Replication protein A 32 kDa subunit-A (rpa2-a) in Xenopus laevis

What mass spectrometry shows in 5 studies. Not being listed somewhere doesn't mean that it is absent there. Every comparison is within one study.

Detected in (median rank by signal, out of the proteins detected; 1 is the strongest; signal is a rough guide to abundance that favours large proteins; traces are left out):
• oocytes: no. 1500 of 5100 (1 study)

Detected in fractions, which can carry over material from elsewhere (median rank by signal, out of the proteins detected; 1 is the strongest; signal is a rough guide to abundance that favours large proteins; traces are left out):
• egg extract, chromatin: no. 140 of 1100 (3 studies, 70 to 190)

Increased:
• UV-C irradiated DNA vs untreated DNA — sperm chromatin re-isolated from Xenopus laevis egg extract — 8.3x (n=4)
• UV-C (2000 J/m2) treated vs untreated sperm chromatin, both in mock-depleted extract — chromatin-bound proteins from sperm chromatin incubated in Xenopus laevis egg extract — 13x (n=4)

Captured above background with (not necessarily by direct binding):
• DNA beads vs control — DNA-bead pull-downs from Xenopus laevis egg extract — 38x (n=4)

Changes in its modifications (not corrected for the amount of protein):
• S216 phosphorylation (Q6IP18): Gwl depletion vs control antibody, 4 h after germinal vesicle breakdown — progesterone-matured Xenopus laevis oocytes injected with HA-TRIM21 mRNA — 6.3x higher (n=5)
• T212 phosphorylation (Q6IP18): Gwl depletion vs control antibody, 4 h after germinal vesicle breakdown — progesterone-matured Xenopus laevis oocytes injected with HA-TRIM21 mRNA — 4.8x higher (n=5)